# Proteins co-purifying with GFP-tagged TML from Arabidopsis thaliana seedlings, compared with wild-type Col-0

TML (TPLATE-MUNISCIN-LIKE) is one of the eight subunits of the TPLATE complex, an evolutionarily ancient adaptor module that starts clathrin-mediated endocytosis at the plasma membrane. Extracts of young Arabidopsis seedlings expressing TML fused to GFP were passed over anti-GFP beads. The same pull-down from untransformed Col-0 seedlings serves as the background control.

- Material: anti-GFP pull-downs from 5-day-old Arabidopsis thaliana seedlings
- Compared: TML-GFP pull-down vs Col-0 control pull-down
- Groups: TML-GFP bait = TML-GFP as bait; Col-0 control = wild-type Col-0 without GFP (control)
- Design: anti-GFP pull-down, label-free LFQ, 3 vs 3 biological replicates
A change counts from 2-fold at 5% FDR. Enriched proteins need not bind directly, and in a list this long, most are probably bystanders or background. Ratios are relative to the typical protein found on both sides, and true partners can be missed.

Of 859 proteins compared, 120 were enriched.

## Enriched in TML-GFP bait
AT1G21630 (Calcium-binding EF hand family protein): 5100×, q=8e-08; AT3G50590.2 (Transducin/WD40 repeat-like superfamily protein): 2900×, q=4e-07; At1g20760 (Calcium-binding EF hand family protein) [AT1G20760]: 1300×, q=3e-05; TPLATE (Protein TPLATE) [F4J8D3]: 1200×, q=0.0001; At5g24710 (Uncharacterized protein At5g24710) [AT5G24710]: 1200×, q=0.0002; At2g25430 (Putative clathrin assembly protein At2g25430) [Q8LF20]: 1100×, q=2e-05; AT2G07360 (SH3 domain-containing protein): 490×, q=3e-06; DRP1E (Phragmoplastin DRP1E) [Q9FNX5]: 380×, q=5e-07; CHC1 (Clathrin heavy chain 1) [Q0WNJ6]: 360×, q=4e-07; CHC2 (Clathrin heavy chain 2) [Q0WLB5]: 270×, q=5e-07; SH3P2 (SH3 domain-containing protein 2) [Q8VWF1]: 150×, q=7e-06; At4g32285 (Probable clathrin assembly protein At4g32285) [Q8S9J8]: 140×, q=0.0001; DRP1C (Phragmoplastin DRP1C) [Q8LF21]: 94×, q=2e-05; At1g15370 (SNARE-like superfamily protein) [AT1G15370]: 49×, q=0.0004.
DRP2B (Dynamin-2B) [Q9LQ55]: 41×, q=5e-06; DRP1A (Phragmoplastin DRP1A) [P42697]: 38×, q=5e-06; CLC2 (Clathrin light chain 2) [O04209]: 32×, q=7e-05; DRP2A (Dynamin-2A) [Q9SE83]: 28×, q=7e-06; At2g01600 (Putative clathrin assembly protein At2g01600) [Q8LBH2]: 22×, q=6e-05; At2g20760 (Clathrin light chain 1) [Q9SKU1]: 19×, q=2e-05; RPS16C/RPS16B (Small ribosomal subunit protein uS9x) [Q42340]: 14×, q=0.006; At4g25940 (Putative clathrin assembly protein At4g25940) [Q8VYT2]: 13×, q=0.007; AP2M (AP-2 complex subunit mu) [O23140]: 12×, q=8e-05; rpl22 (Large ribosomal subunit protein uL22c) [P56795]: 11×, q=0.001; RPS11A/RPS11B (Small ribosomal subunit protein uS17z) [P16181]: 9.9×, q=0.006; BETAC-AD (Beta-adaptin-like protein C) [O81742]: 7.1×, q=0.001; RPS3C (Small ribosomal subunit protein uS3x) [Q9FJA6]: 6.9×, q=0.0006; RPL13AA (Large ribosomal subunit protein uL13z) [Q9SFU1]: 6.6×, q=0.003.
AP17 (AP-2 complex subunit sigma) [Q84WL9]: 6.3×, q=0.02; RPL13AB (Large ribosomal subunit protein uL13y) [Q9LRX8]: 6.3×, q=0.006; BETAB-AD (Beta-adaptin-like protein B) [Q9SUS3]: 6×, q=0.004; At5g10160 (Thioesterase superfamily protein) [AT5G10160]: 5.7×, q=0.001; RPL27AC/RPL27AB (Large ribosomal subunit protein uL15x) [P49637]: 5.5×, q=0.003; CHR11/CHR17 (ISWI chromatin-remodeling complex ATPase CHR11) [Q8RWY3]: 5.4×, q=0.01; RPS2B/RPS2A (Small ribosomal subunit protein uS5y/uS5u/uS5v) [Q93VB8]: 5.2×, q=0.0008; RPS3B (Small ribosomal subunit protein uS3y) [Q9M339]: 5.2×, q=0.0007; At2g22230 (Thioesterase superfamily protein) [AT2G22230]: 5×, q=0.005; RPL7B (Large ribosomal subunit protein uL30y) [P60040]: 4.9×, q=0.001; At1g50920 (Nucleolar GTP-binding protein 1) [Q9C6I8]: 4.6×, q=0.01; RPS6B (Small ribosomal subunit protein eS6y) [P51430]: 4.4×, q=0.0008; RPS18A (Small ribosomal subunit protein uS13z/uS13y/uS13x) [P34788]: 4.4×, q=0.003; RPS3AA (Small ribosomal subunit protein eS1z) [Q9CAV0]: 4.4×, q=0.0008.
VAMP721/VAMP722 (Vesicle-associated membrane protein 721) [Q9ZTW3]: 4.3×, q=0.03; RPL17 (Large ribosomal subunit protein bL17c) [Q9M385]: 4.2×, q=0.005; rps14 (Small ribosomal subunit protein uS14c) [P56804]: 4.2×, q=0.004; RPS4B/RPS4A/RPS4D (Small ribosomal subunit protein eS4y) [P49204]: 4.1×, q=0.0007; RPL7C (Large ribosomal subunit protein uL30x) [P60039]: 4.1×, q=0.02; RPS9B/RPS9C (Small ribosomal subunit protein uS4z) [Q9LXG1]: 4.1×, q=0.003; RPN6 (26S proteasome non-ATPase regulatory subunit 11 homolog) [Q9LP45]: 4×, q=0.02; RPS19A (Small ribosomal subunit protein eS19z) [Q9SGA6]: 4×, q=0.003; MPT3 (Mitochondrial phosphate carrier protein 3, mitochondrial) [Q9FMU6]: 3.9×, q=0.03; RPL8C (Large ribosomal subunit protein uL2x) [Q42064]: 3.8×, q=0.004; rpl16 (Large ribosomal subunit protein uL16c) [P56793]: 3.7×, q=0.003; RPS2C (Small ribosomal subunit protein uS5x) [P49688]: 3.7×, q=0.001; RPS24B (Small ribosomal subunit protein eS24y) [Q8LC83]: 3.6×, q=0.02; RPS3A (Small ribosomal subunit protein uS3z) [Q9SIP7]: 3.6×, q=0.006.
RPS8A (Small ribosomal subunit protein eS8z) [Q93VG5]: 3.6×, q=0.003; RPL24A (Large ribosomal subunit protein eL24z) [Q42347]: 3.6×, q=0.006; XI-K (Myosin-17) [F4K5J1]: 3.6×, q=0.005; RPL19A (Large ribosomal subunit protein eL19x) [Q9SRX2]: 3.5×, q=0.004; ALDH3F1 (Aldehyde dehydrogenase family 3 member F1) [Q70E96]: 3.5×, q=0.008; CGR2 (Probable pectin methylesterase CGR2) [Q9M2Y6]: 3.5×, q=0.03; rps2 (Small ribosomal subunit protein uS2c) [P56797]: 3.4×, q=0.003; At2g21390 (Coatomer subunit alpha-2) [Q9SJT9]: 3.4×, q=0.02; rps4 (Small ribosomal subunit protein uS4c) [P56799]: 3.4×, q=0.002; RPL4D (Large ribosomal subunit protein uL4y) [P49691]: 3.4×, q=0.001; rps8 (Small ribosomal subunit protein uS8c) [P56801]: 3.3×, q=0.02; RPS13A/RPS13B (Small ribosomal subunit protein uS15z) [P59223]: 3.3×, q=0.001; RPS14A (Small ribosomal subunit protein uS11z) [Q9SIH0]: 3.3×, q=0.02; RH26 (DEAD-box ATP-dependent RNA helicase 26) [Q9FNM7]: 3.2×, q=0.003.
RPS3AB (Small ribosomal subunit protein eS1y) [Q42262]: 3.2×, q=0.002; RPL35AD/RPL35AC/RPL35AA (Large ribosomal subunit protein eL33x) [P51422]: 3.1×, q=0.04; BIG (Auxin transport protein BIG) [Q9SRU2]: 3.1×, q=0.009; RPS15A/RPS15D/RPS15E/… (Small ribosomal subunit protein uS19u) [Q08112]: 3×, q=0.006; ARP1 (Large ribosomal subunit protein uL3z) [P17094]: 3×, q=0.002; RPS10C/RPS10A (Small ribosomal subunit protein eS10x) [Q9LTF2]: 3×, q=0.02; SEC3A/SEC3B (Exocyst complex component SEC3A) [Q9SX85]: 3×, q=0.01; RPS7C (Small ribosomal subunit protein eS7x) [Q8LD03]: 3×, q=0.01; RPL18AB (Large ribosomal subunit protein eL20y) [P51418]: 2.9×, q=0.005; PDIL2-3 (Protein disulfide-isomerase 2-3) [O48773]: 2.9×, q=0.04; RPL7D (Large ribosomal subunit protein uL30w) [Q9LHP1]: 2.9×, q=0.01; RPS7B (Small ribosomal subunit protein eS7y) [Q9M885]: 2.9×, q=0.005; RPL4A (Large ribosomal subunit protein uL4z) [Q9SF40]: 2.8×, q=0.003; RPL32A (Large ribosomal subunit protein eL32z) [P49211]: 2.7×, q=0.003.
At4g12390 ((thale cress) hypothetical protein) [AT4G12390]: 2.6×, q=0.05; RPT6A/RPT6B (26S proteasome regulatory subunit 8 homolog A) [Q9C5U3]: 2.6×, q=0.03; RPS23B/RPS23A (Small ribosomal subunit protein uS12y) [P49201]: 2.6×, q=0.003; AT4G39960.2: 2.6×, q=0.02; RPS15AA (Small ribosomal subunit protein uS8z/uS8w) [P42798]: 2.6×, q=0.008; HSP70-1 (Heat shock 70 kDa protein 1) [P22953]: 2.6×, q=0.004; rps11 (Small ribosomal subunit protein uS11c) [P56802]: 2.6×, q=0.005; AAC1 (ADP,ATP carrier protein 1, mitochondrial) [P31167]: 2.6×, q=0.05; CCT7 (T-complex protein 1 subunit eta) [Q9SF16]: 2.5×, q=0.03; ILA (Protein ILITYHIA) [F4I893]: 2.5×, q=0.02; AT1G02080 (transcription regulator): 2.5×, q=0.05; CSP41B (Chloroplast stem-loop binding protein of 41 kDa b, chloroplastic) [Q9SA52]: 2.5×, q=0.02; AT1G45201.2: 2.4×, q=0.05; RPS6A (Small ribosomal subunit protein eS6z) [O48549]: 2.3×, q=0.02.
rpl2-A (Large ribosomal subunit protein uL2cz/uL2cy) [P56791]: 2.3×, q=0.006; At1g02150 (Pentatricopeptide repeat-containing protein At1g02150) [Q8LPS6]: 2.3×, q=0.04; ANN4 (Annexin D4) [Q9ZVJ6]: 2.3×, q=0.03; RPL23A (Large ribosomal subunit protein uL14x/uL14z/uL14y) [P49690]: 2.3×, q=0.01; AKR2A (Ankyrin repeat domain-containing protein 2A) [Q9SAR5]: 2.3×, q=0.02; AT4G22010.1: 2.2×, q=0.02; RPS14C (Small ribosomal subunit protein uS11x) [P42036]: 2.1×, q=0.03; RPL32B (Large ribosomal subunit protein eL32y) [Q9FHG2]: 2×, q=0.05; AT2G44210 (carboxyl-terminal peptidase (DUF239)): 2×, q=0.04; RPL17A/RPL17B (Large ribosomal subunit protein uL22z) [Q93VI3]: 2×, q=0.03; APF2 (Aspartyl protease family protein 2) [Q9LNJ3]: 2×, q=0.04.

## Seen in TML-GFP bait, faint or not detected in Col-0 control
DRP1B (Phragmoplastin DRP1B) [Q84XF3]: 3/3 replicates; At3g51890 (Clathrin light chain 3) [F4J5M9]: 3/3 replicates; ALPHAC-AD (AP-2 complex subunit alpha-2) [Q8LPK4]: 3/3 replicates; VDAC3 (Mitochondrial outer membrane protein porin 3) [Q9SMX3]: 3/3 replicates; AUXI1 (Auxilin-related protein 1) [Q9SU08]: 3/3 replicates; RPS15AD (Small ribosomal subunit protein uS8x) [Q9LX88]: 3/3 replicates; At3g04760 (Pentatricopeptide repeat-containing protein At3g04760, chloroplastic) [Q9SR00]: 3/3 replicates; VHA-D (V-type proton ATPase subunit D) [Q9XGM1]: 3/3 replicates; CCT6A (T-complex protein 1 subunit zeta 1) [Q9M888]: 3/3 replicates; RFC5 (Replication factor C subunit 5) [Q9CAQ8]: 3/3 replicates; RNC1 (Ribonuclease III domain-containing protein RNC1, chloroplastic) [Q9SZV0]: 3/3 replicates.

The most enriched proteins are the other TPLATE complex subunits: TPLATE, a WD40 protein, the SH3 domain protein and the two EF-hand proteins. Behind them come clathrin heavy and light chains, several dynamin-related proteins, AP-2 subunits, SH3P2 and auxilin-related protein 1, which together form the core endocytic machinery. The ribosomal proteins that are modestly enriched are common background in pull-downs, and fold changes against a control lacking GFP can be very large because the control has almost nothing.